DGDG 18:0_18:2

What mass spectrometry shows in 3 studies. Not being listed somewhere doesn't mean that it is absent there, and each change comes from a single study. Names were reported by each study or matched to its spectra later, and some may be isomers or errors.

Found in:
* aerial parts (Arabidopsis thaliana)  1 study
* shoot (Arabidopsis thaliana)  1 study
* fruit (Fragaria x ananassa)  1 study
* latex (Hevea brasiliensis)  1 study
* latex (Hevea guianensis)  1 study
* latex (Hevea pauciflora)  1 study
* latex (Hevea spruceana)  1 study
* leaf (Lactuca sativa)  1 study
* fruit (Malus domestica)  1 study
* leaf (Ocimum basilicum)  1 study
* aerial parts (Oryza sativa)  1 study
* aerial parts (Solanum melongena)  1 study